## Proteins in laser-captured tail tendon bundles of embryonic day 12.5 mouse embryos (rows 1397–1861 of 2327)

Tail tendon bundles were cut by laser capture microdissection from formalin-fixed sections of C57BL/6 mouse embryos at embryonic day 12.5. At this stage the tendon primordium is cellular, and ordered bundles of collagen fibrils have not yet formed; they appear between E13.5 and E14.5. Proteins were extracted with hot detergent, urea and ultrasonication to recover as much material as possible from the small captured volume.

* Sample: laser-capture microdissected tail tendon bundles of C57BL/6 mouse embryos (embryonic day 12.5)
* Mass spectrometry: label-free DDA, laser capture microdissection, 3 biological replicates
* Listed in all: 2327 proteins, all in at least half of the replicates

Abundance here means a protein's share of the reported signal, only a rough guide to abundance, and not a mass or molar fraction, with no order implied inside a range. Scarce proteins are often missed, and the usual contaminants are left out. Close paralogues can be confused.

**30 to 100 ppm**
symbol	protein name
Abracl	Costars family protein ABRACL
Acaa1a/Acaa1b	3-ketoacyl-CoA thiolase A, peroxisomal
Acta1	Actin, alpha skeletal muscle
Aimp2	Aminoacyl tRNA synthase complex-interacting multifunctional protein 2
Arpc5	Actin-related protein 2/3 complex subunit 5
Atp6v1e1	V-type proton ATPase subunit E 1
Cap2	Adenylyl cyclase-associated protein 2
Capns1	Calpain small subunit 1
Cdk2	Cyclin-dependent kinase 2
Clasp2	CLIP-associating protein 2
Ctr9	RNA polymerase-associated protein CTR9 homolog
Cyb5b	Cytochrome b5 type B
Dbnl	Drebrin-like protein
Dcps	m7GpppX diphosphatase
Dctn3	Dynactin subunit 3
Ddi2	Protein DDI1 homolog 2
Dhx30	ATP-dependent RNA helicase DHX30
Dync1li2	Cytoplasmic dynein 1 light intermediate chain 2
Ecpas	Proteasome adapter and scaffold protein ECM29
Eloc	Elongin-C
Emc2	ER membrane protein complex subunit 2
Emilin1	EMILIN-1
Erlin2	Erlin-2
Fkbp5	Peptidyl-prolyl cis-trans isomerase FKBP5
Gtpbp1	GTP-binding protein 1
Gtpbp4	GTP-binding protein 4
Hgs	Hepatocyte growth factor-regulated tyrosine kinase substrate
Hmox2	Heme oxygenase 2
Hspbp1	Hsp70-binding protein 1
Kif4	Chromosome-associated kinesin KIF4
Llgl1	Lethal(2) giant larvae protein homolog 1
Map2k2	Dual specificity mitogen-activated protein kinase kinase 2
Map2k6	Dual specificity mitogen-activated protein kinase kinase 6
Mbd3	Methyl-CpG-binding domain protein 3
Mical1	[F-actin]-monooxygenase MICAL1
Myadm	Myeloid-associated differentiation marker
Mybpc1	Myosin-binding protein C, slow-type
Ncstn	Nicastrin
Ndufb7	NADH dehydrogenase [ubiquinone] 1 beta subcomplex subunit 7
Nek9	Serine/threonine-protein kinase Nek9
Nipsnap2	Protein NipSnap homolog 2
Nmt1	Glycylpeptide N-tetradecanoyltransferase 1
Nt5c2	Cytosolic purine 5'-nucleotidase
Nudcd1	NudC domain-containing protein 1
Nup85	Nuclear pore complex protein Nup85
Osbp	Oxysterol-binding protein 1
Pabpn1	Polyadenylate-binding protein 2
Pgrmc2	Membrane-associated progesterone receptor component 2
Postn	Periostin
Ppp1r7	Protein phosphatase 1 regulatory subunit 7
Ppp6r3	Serine/threonine-protein phosphatase 6 regulatory subunit 3
Prpf3	U4/U6 small nuclear ribonucleoprotein Prp3
Prpf4	U4/U6 small nuclear ribonucleoprotein Prp4
Psmg1	Proteasome assembly chaperone 1
Rab35	Ras-related protein Rab-35
Rab5a	Ras-related protein Rab-5A
Rbm15	RNA-binding protein 15
Rfc5	Replication factor C subunit 5
Slc25a24	Mitochondrial adenyl nucleotide antiporter SLC25A24
Son	Protein SON
Spr	Sepiapterin reductase
Stau1	Double-stranded RNA-binding protein Staufen homolog 1
Supt6h	Transcription elongation factor SPT6
Tfg	TFG protein
Tmed2	Transmembrane emp24 domain-containing protein 2
Tnni1	Troponin I, slow skeletal muscle
Trappc3	Trafficking protein particle complex subunit 3
Tubg2/Tubg1	Tubulin gamma-2 chain
Tyms	Thymidylate synthase
Ube3a	Ubiquitin-protein ligase E3A
Ubfd1	Ubiquitin domain-containing protein UBFD1
Vbp1	Prefoldin subunit 3
Wdr5	WD repeat-containing protein 5

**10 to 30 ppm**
symbol	description
Aarsd1	Alanyl-tRNA editing protein Aarsd1
Abcf2	ATP-binding cassette sub-family F member 2
Abi1	Abl interactor 1
Abr	Active breakpoint cluster region-related protein
Acaa2	3-ketoacyl-CoA thiolase, mitochondrial
Acadm	Medium-chain specific acyl-CoA dehydrogenase, mitochondrial
Acot1	Acyl-coenzyme A thioesterase 1
Acsf2	Medium-chain acyl-CoA ligase ACSF2, mitochondrial
Acsl3	Fatty acid CoA ligase Acsl3
Adnp	Activity-dependent neuroprotector homeobox protein
Afdn	Afadin
Agl	Glycogen debranching enzyme
Ago2	Protein argonaute-2
Agps	Alkyldihydroxyacetonephosphate synthase, peroxisomal
Aifm1	Apoptosis-inducing factor 1, mitochondrial
Akap12	A-kinase anchor protein 12
Alcam	CD166 antigen
Aldh16a1	Aldehyde dehydrogenase family 16 member A1
Alg2	Alpha-1,3/1,6-mannosyltransferase ALG2
Anapc4	Anaphase-promoting complex subunit 4
Anxa3	Annexin A3
Anxa7	Annexin A7
Ap1s1	AP-1 complex subunit sigma-1A
Ap3m1	AP-3 complex subunit mu-1
Apoa1	Apolipoprotein A-I
Apob	Apolipoprotein B-100
Apool	MICOS complex subunit Mic27
Aqr	RNA helicase aquarius
Arf6	ADP-ribosylation factor 6
Arfgap1	ADP-ribosylation factor GTPase-activating protein 1
Arfgap2	ADP-ribosylation factor GTPase-activating protein 2
Arhgap28	Rho GTPase-activating protein 28
Arih1	E3 ubiquitin-protein ligase ARIH1
Arl2	ADP-ribosylation factor-like protein 2
Armc10	Armadillo repeat-containing protein 10
Arpp19/Ensa	cAMP-regulated phosphoprotein 19
Asah1	Acid ceramidase
Asf1a	Histone chaperone ASF1A
Asns	Asparagine synthetase [glutamine-hydrolyzing]
Atp1b3	Sodium/potassium-transporting ATPase subunit beta-3
Atrx	Transcriptional regulator ATRX
AW551984	von Willebrand factor A domain-containing protein 5A
Bacc1	BPTF-associated chromatin complex component 1
Bak1	Bcl-2 homologous antagonist/killer
Bcat2	Branched-chain-amino-acid aminotransferase, mitochondrial
Bola2	BolA-like protein 2
Bop1	Ribosome biogenesis protein BOP1
Brd4	Bromodomain-containing protein 4
Cacna2d1	Voltage-dependent calcium channel subunit alpha-2/delta-1
Casp6	Caspase-6
Cblb/Cbl	E3 ubiquitin-protein ligase CBL-B
Ccdc124	Coiled-coil domain-containing protein 124
Ccdc6	Coiled-coil domain-containing protein 6
Cdc73	Parafibromin
Cep170	Centrosomal protein of 170 kDa
Cfap20	Cilia- and flagella-associated protein 20
Chd3	Chromodomain helicase DNA binding protein 3
Chordc1	Cysteine and histidine-rich domain-containing protein 1
Ciapin1	Anamorsin
Ckmt1	Creatine kinase U-type, mitochondrial
Clcn5	H(+)/Cl(-) exchange transporter 5
Clip2	CAP-Gly domain-containing linker protein 2
Clpp	ATP-dependent Clp protease proteolytic subunit, mitochondrial
Clpx	ATP-dependent clpX-like chaperone, mitochondrial
Cnn2	Calponin-2
Cnot2	CCR4-NOT transcription complex subunit 2
Cnot9	CCR4-NOT transcription complex subunit 9
Cntn2	Contactin-2
Col4a1	Collagen alpha-1(IV) chain
Col4a2	Collagen alpha-2(IV) chain
Colgalt1	Procollagen galactosyltransferase 1
Cpsf2	Cleavage and polyadenylation specificity factor subunit 2
Cpsf3	Cleavage and polyadenylation specificity factor subunit 3
Cpsf7	Cleavage and polyadenylation specificity factor subunit 7
Cpt2	Carnitine O-palmitoyltransferase 2, mitochondrial
Creb1	Cyclic AMP-responsive element-binding protein 1
Crocc	Rootletin
Cryab	Alpha-crystallin B chain
Csk	Tyrosine-protein kinase CSK
Csnk1d	Casein kinase I isoform delta
Cthrc1	Collagen triple helix repeat-containing protein 1
Ctsz	Cathepsin Z
Cwc15	Spliceosome-associated protein CWC15 homolog
Dctn4	Dynactin subunit 4
Dcx	Neuronal migration protein doublecortin
Ddx50	ATP-dependent RNA helicase DDX50
Dhrs4	Dehydrogenase/reductase SDR family member 4
Dhx29	ATP-dependent RNA helicase DHX29
Dis3l2	DIS3-like exonuclease 2
Dlg1	Disks large homolog 1
Dnajb11	DnaJ homolog subfamily B member 11
Dpf2	Zinc finger protein ubi-d4
Eef1e1	Eukaryotic translation elongation factor 1 epsilon-1
Efl1	Elongation factor-like GTPase 1
Ehd4	EH domain-containing protein 4
Ehmt1	Histone-lysine N-methyltransferase EHMT1
Eif2b2	Translation initiation factor eIF2B subunit beta
Eif2b3	Translation initiation factor eIF2B subunit gamma
Eif2b4	Translation initiation factor eIF2B subunit delta
Eif2b5	Translation initiation factor eIF2B subunit epsilon
Emc1	ER membrane protein complex subunit 1
Emc8	ER membrane protein complex subunit 8
Epha4	Ephrin type-A receptor 4
Epm2aip1	EPM2A-interacting protein 1
Erc1	ELKS/Rab6-interacting/CAST family member 1
Ero1a	ERO1-like protein alpha
Erp29	Endoplasmic reticulum resident protein 29
Etfdh	Electron transfer flavoprotein-ubiquinone oxidoreductase, mitochondrial
Fabp7	Fatty acid-binding protein, brain
Faf1	FAS-associated factor 1
Fam136a	Protein FAM136A
Fhl3	Four and a half LIM domains protein 3
Fkbp10	Peptidyl-prolyl cis-trans isomerase FKBP10
Fnta	Protein farnesyltransferase/geranylgeranyltransferase type-1 subunit alpha
Fto	Alpha-ketoglutarate-dependent dioxygenase FTO
Fxr2	RNA-binding protein FXR2
Gabarapl2	Gamma-aminobutyric acid receptor-associated protein-like 2
Gabpa	GA-binding protein alpha chain
Gamt	Guanidinoacetate N-methyltransferase
Gas2	Growth arrest-specific protein 2
Gbf1	Golgi-specific brefeldin A-resistance guanine nucleotide exchange factor 1
Glyr1	Cytokine-like nuclear factor N-PAC
Gnao1	Guanine nucleotide-binding protein G(o) subunit alpha
Gnl1	Guanine nucleotide-binding protein-like 1
Golgb1	Golgin B1
Gpc4	Glypican-4
Gpsm1	G-protein-signaling modulator 1
Gpx1	Glutathione peroxidase 1
Gpx4	Phospholipid hydroperoxide glutathione peroxidase GPX4
Gpx8	Probable glutathione peroxidase 8
Grhpr	Glyoxylate reductase/hydroxypyruvate reductase
Gsr	Glutathione reductase, mitochondrial
Gstm1	Glutathione S-transferase Mu 1
Gsto1	Glutathione S-transferase omega-1
Gtf3c3	General transcription factor IIIC, polypeptide 3
Gtf3c5	General transcription factor 3C polypeptide 5
Gys1	Glycogen [starch] synthase, muscle
Hadh	Hydroxyacyl-coenzyme A dehydrogenase, mitochondrial
Hdac2	Histone deacetylase 2
Hdgf	Hepatoma-derived growth factor
Hdgfl2	Hepatoma-derived growth factor-related protein 2
Hectd1	E3 ubiquitin-protein ligase HECTD1
Hm13	Signal peptide peptidase
Hspa12a	Heat shock 70 kDa protein 12A
Hspa13	Heat shock 70 kDa protein 13
Hspa14	Heat shock 70 kDa protein 14
Htatsf1	17S U2 SnRNP complex component HTATSF1
Idh3b	Isocitrate dehydrogenase
Igbp1	Immunoglobulin-binding protein 1
Igf2	Insulin-like growth factor 2
Ik	Protein Red
Ilkap	Integrin-linked kinase-associated serine/threonine phosphatase 2C
Impact	Protein IMPACT
Inppl1	Phosphatidylinositol 3,4,5-trisphosphate 5-phosphatase 2
Ints10	Integrator complex subunit 10
Ints3	Integrator complex subunit 3
Ints7	Integrator complex subunit 7
Islr	Immunoglobulin superfamily containing leucine-rich repeat protein
Isoc1	Isochorismatase domain-containing protein 1
Isy1	Pre-mRNA-splicing factor ISY1 homolog
Itga4	Integrin alpha-4
Itga5	Integrin alpha-5
Itga6	Integrin alpha-6
Itm2a	Integral membrane protein 2A
Jpt1	Jupiter microtubule associated homolog 1
Kif5c	Kinesin heavy chain isoform 5C
Klhl40	Kelch-like protein 40
Lamp1	Lysosome-associated membrane glycoprotein 1
Lamp2	Lysosome-associated membrane glycoprotein 2
Lancl2	LanC-like protein 2
Larp1	La-related protein 1
Las1l	Ribosomal biogenesis protein LAS1L
Lrpap1	Alpha-2-macroglobulin receptor-associated protein
Lsm3	U6 snRNA-associated Sm-like protein LSm3
Lsm6	U6 snRNA-associated Sm-like protein LSm6
Lypla2	Acyl-protein thioesterase 2
M6pr	Cation-dependent mannose-6-phosphate receptor
Magt1	Dolichyl-diphosphooligosaccharide--protein glycosyltransferase subunit MAGT1
Map2k4	Dual specificity mitogen-activated protein kinase kinase 4
Map4k5	Mitogen-activated protein kinase kinase kinase kinase 5
Mapk14	Mitogen-activated protein kinase 14
Mapk3	Mitogen-activated protein kinase 3
Mcu	Calcium uniporter protein, mitochondrial
Me2	NAD-dependent malic enzyme, mitochondrial
Med16	Mediator of RNA polymerase II transcription subunit 16
Metap1	Methionine aminopeptidase 1
Mex3a	Mex3 RNA binding family member A
Mfap1b/Mfap1a	Microfibrillar-associated protein 1B
Mnat1	CDK-activating kinase assembly factor MAT1
Mon2	Protein MON2 homolog
Morf4l1	Mortality factor 4-like protein 1
Moxd1	DBH-like monooxygenase protein 1
Mrfap1	MORF4 family-associated protein 1
Mrpl12	Large ribosomal subunit protein bL12m
Mrpl21	Large ribosomal subunit protein bL21m
Mrpl38	Large ribosomal subunit protein mL38
Mrpl43	Large ribosomal subunit protein mL43
Mrps34	Small ribosomal subunit protein mS34
Msi1	RNA-binding protein Musashi homolog 1
Mtarc2	Mitochondrial amidoxime reducing component 2
Mtatp8	ATP synthase F(0) complex subunit 8
Mtch1	Mitochondrial carrier homolog 1
Mtr	Methionine synthase
Myl9	Myosin regulatory light polypeptide 9
Myo18a	Unconventional myosin-XVIIIa
Myo5a	Unconventional myosin-Va
Naa10	N-alpha-acetyltransferase 10
Naa25	N-alpha-acetyltransferase 25, NatB auxiliary subunit
Nae1	NEDD8-activating enzyme E1 regulatory subunit
Nbea	Neurobeachin
Ndrg3	Protein NDRG3
Ndufa12	NADH dehydrogenase [ubiquinone] 1 alpha subcomplex subunit 12
Ndufa6	NADH dehydrogenase [ubiquinone] 1 alpha subcomplex subunit 6
Ndufb8	NADH dehydrogenase [ubiquinone] 1 beta subcomplex subunit 8, mitochondrial
Nedd4l	E3 ubiquitin-protein ligase NEDD4-like
Nherf1	Na(+)/H(+) exchange regulatory cofactor NHE-RF1
Niban2	Protein Niban 2
Nid2	Nidogen-2
Nipbl	Nipped-B-like protein
Nit2	Omega-amidase NIT2
Nob1	RNA-binding protein NOB1
Npm3	Nucleoplasmin-3
Nrk	Nik-related protein kinase
Nudt16l1	Tudor-interacting repair regulator protein
Nup160	Nuclear pore complex protein Nup160
Nup35	Nucleoporin NUP35
Nup62	Nuclear pore glycoprotein p62
Obscn	Obscurin
Oga	Protein O-GlcNAcase
Ogfr	Opioid growth factor receptor
Paf1	RNA polymerase II-associated factor 1 homolog
Palm	Paralemmin-1
Pbx1	Pre-B-cell leukemia transcription factor 1
Pcmt1	Protein-L-isoaspartate(D-aspartate) O-methyltransferase
Pcyox1	Prenylcysteine oxidase 1
Pdcd4	Programmed cell death protein 4
Pdcd6	Programmed cell death protein 6
Pdcl3	Phosducin-like protein 3
Pdk3/Pdk1	[Pyruvate dehydrogenase (acetyl-transferring)] kinase isozyme 3, mitochondrial
Pdlim1	PDZ and LIM domain protein 1
Pdlim3	PDZ and LIM domain protein 3
Pfdn4	Prefoldin subunit 4
Pfn2	Profilin-2
Pgm2	Phosphopentomutase
Phf5a	PHD finger-like domain-containing protein 5A
Pigs	GPI-anchor transamidase component PIGS
Pin4	Peptidyl-prolyl cis-trans isomerase NIMA-interacting 4
Pitpna	Phosphatidylinositol transfer protein alpha isoform
Plscr3	Phospholipid scramblase 3
Pmm2	Phosphomannomutase 2
Pofut2	GDP-fucose protein O-fucosyltransferase 2
Pold2	DNA polymerase delta subunit 2
Poldip2	Polymerase delta-interacting protein 2
Polr2h	DNA-directed RNA polymerases I, II, and III subunit RPABC3
Ppih	Peptidyl-prolyl cis-trans isomerase H
Ppme1	Protein phosphatase methylesterase 1
Ppp1r12a	Protein phosphatase 1 regulatory subunit 12A
Ppp2r1b	Serine/threonine-protein phosphatase 2A 65 kDa regulatory subunit A beta isoform
Ppp4r2	Serine/threonine-protein phosphatase 4 regulatory subunit 2
Ppp4r3a/Ppp4r3b	Serine/threonine-protein phosphatase 4 regulatory subunit 3A
Ppp5c	Serine/threonine-protein phosphatase 5
Ppp6c	Serine/threonine-protein phosphatase 6 catalytic subunit
Prdx5	Peroxiredoxin-5, mitochondrial
Preb	Guanine nucleotide-exchange factor SEC12
Prepl	Prolyl endopeptidase-like
Prkar2a	cAMP-dependent protein kinase type II-alpha regulatory subunit
Prpsap2	Phosphoribosyl pyrophosphate synthase-associated protein 2
Prrc1	Protein PRRC1
Psme2	Proteasome activator complex subunit 2
Psmg2	Proteasome assembly chaperone 2
Ptcd3	Small ribosomal subunit protein mS39
Ptgis	Prostacyclin synthase
Ptp4a2/Ptp4a1	Protein tyrosine phosphatase type IVA 2
Pum1	Pumilio homolog 1
Pxdn	Peroxidasin homolog
Pygm	Glycogen phosphorylase, muscle form
Pym1	Partner of Y14 and mago
Qdpr	Dihydropteridine reductase
Qrich1	Transcriptional regulator QRICH1
Rad21	Double-strand-break repair protein rad21 homolog
Rbm10	RNA-binding protein 10
Rbm17	Splicing factor 45
Rbm4	RNA-binding protein 4
Rbx1	E3 ubiquitin-protein ligase RBX1
Rcbtb2	RCC1 and BTB domain-containing protein 2
Rcc1	Regulator of chromosome condensation
Rcor1/Rcor3	REST corepressor 1
Rdh11	Retinol dehydrogenase 11
Rfc1	Replication factor C subunit 1
Rnf114	E3 ubiquitin-protein ligase RNF114
Rnf20	E3 ubiquitin-protein ligase BRE1A
Rnmt	mRNA cap guanine-N(7) methyltransferase
Rock2/Rock1	Rho-associated protein kinase 2
Rraga/Rragb	Ras-related GTP-binding protein A
Rragc/Rragd	Ras-related GTP-binding protein C
Rrp36	Ribosomal RNA processing protein 36 homolog
Rsrc2	Arginine/serine-rich coiled-coil protein 2
RtcA	RNA 3'-terminal phosphate cyclase
Rtf1	RNA polymerase-associated protein RTF1 homolog
Rtn1	Reticulon-1
S100a11	Protein S100-A11
Sacm1l	Phosphatidylinositol-3-phosphatase SAC1
Sap18	Histone deacetylase complex subunit SAP18
Scaf8/Scaf4	SR-related and CTD-associated factor 8
Scarb2	Lysosome membrane protein 2
Scrib	Protein scribble homolog
Sdhd	Succinate dehydrogenase [ubiquinone] cytochrome b small subunit, mitochondrial
Sec23ip	SEC23-interacting protein
Sec63	Translocation protein SEC63 homolog
Selenoh	Selenoprotein H
Sephs1	Selenide, water dikinase 1
Setd3	Actin-histidine N-methyltransferase
Sf3b5	Splicing factor 3B subunit 5
Sfr1	Swi5-dependent recombination DNA repair protein 1 homolog
Sh3gl1	Endophilin-A2
Sh3pxd2b	SH3 and PX domain-containing protein 2B
Slc16a1	Monocarboxylate transporter 1
Slc25a1	Tricarboxylate transport protein, mitochondrial
Slc25a10	Mitochondrial dicarboxylate carrier
Slc44a2	Choline transporter-like protein 2
Slmap	Sarcolemmal membrane-associated protein
Smap1	Stromal membrane-associated protein 1
Smc6	Structural maintenance of chromosomes protein 6
Smpd2	Sphingomyelin phosphodiesterase 2
Smpd4	Sphingomyelin phosphodiesterase 4
Sms	Spermine synthase
Snap23	Synaptosomal-associated protein 23
Sorcs2	VPS10 domain-containing receptor SorCS2
Spag7	Sperm-associated antigen 7
Spcs3	Signal peptidase complex subunit 3
Srpk1	SRSF protein kinase 1
Srpra	Signal recognition particle receptor subunit alpha
Srsf11	Serine and arginine-rich splicing factor 11
Ssbp1	Single-stranded DNA-binding protein, mitochondrial
Stag1/Stag2	Cohesin subunit SA-1
Stoml2	Stomatin-like protein 2, mitochondrial
Strn3	Striatin-3
Stub1	E3 ubiquitin-protein ligase CHIP
Suclg1	Succinate--CoA ligase [ADP/GDP-forming] subunit alpha, mitochondrial
Swi5	DNA repair protein SWI5 homolog
Syne2	Nesprin-2
Tagln3	Transgelin-3
Tbc1d15	TBC1 domain family member 15
Tbc1d17	TBC1 domain family member 17
Tbcc	Tubulin-specific chaperone C
Tbcd	Tubulin-specific chaperone D
Tcf4	Transcription factor 4
Tgfbi	Transforming growth factor-beta-induced protein ig-h3
Thoc1	THO complex subunit 1
Thoc2	THO complex subunit 2
Thoc6	THO complex subunit 6 homolog
Thumpd1	THUMP domain-containing protein 1
Timm13	Mitochondrial import inner membrane translocase subunit Tim13
Timm44	Mitochondrial import inner membrane translocase subunit TIM44
Tmed1	Transmembrane emp24 domain-containing protein 1
Tmed4	Transmembrane emp24 domain-containing protein 4
Tmem119	Transmembrane protein 119
Tmem165	Putative divalent cation/proton antiporter TMEM165
Tmem214	Transmembrane protein 214
Tmem43	Transmembrane protein 43
Tnpo3	Transportin-3
Tomm34	Mitochondrial import receptor subunit TOM34
Triobp	TRIO and F-actin-binding protein
Trip12	E3 ubiquitin-protein ligase TRIP12
Trnt1	CCA tRNA nucleotidyltransferase 1, mitochondrial
Twf1	Twinfilin-1
Twf2	Twinfilin-2
Txndc12	Thioredoxin domain-containing protein 12
Txndc17	Thioredoxin domain-containing protein 17
Ubap2	Ubiquitin-associated protein 2
Ube2e1/Ube2e2/Ube2e3	Ubiquitin-conjugating enzyme E2 E1
Ube2o	(E3-independent) E2 ubiquitin-conjugating enzyme UBE2O
Ubl7	Ubiquitin-like protein 7
Ubqln4	Ubiquilin-4
Ubxn7	UBX domain-containing protein 7
Uchl3/Uchl4	Ubiquitin carboxyl-terminal hydrolase isozyme L3
Ugdh	UDP-glucose 6-dehydrogenase
Uqcrq	Cytochrome b-c1 complex subunit 8
Usp4	Ubiquitin carboxyl-terminal hydrolase 4
Usp7	Ubiquitin carboxyl-terminal hydrolase 7
Vapa	Vesicle-associated membrane protein-associated protein A
Vat1	Synaptic vesicle membrane protein VAT-1 homolog
Vps29	Vacuolar protein sorting-associated protein 29
Vta1	Vacuolar protein sorting-associated protein VTA1 homolog
Wdhd1	WD repeat and HMG-box DNA-binding protein 1
Wdr82	WD repeat-containing protein 82
Xpnpep1	Xaa-Pro aminopeptidase 1
Xpo4	Exportin-4
Xrcc6	X-ray repair cross-complementing protein 6
Zc3h11a	Zinc finger CCCH domain-containing protein 11A
Zfr	Zinc finger RNA-binding protein
Znf326	DBIRD complex subunit ZNF326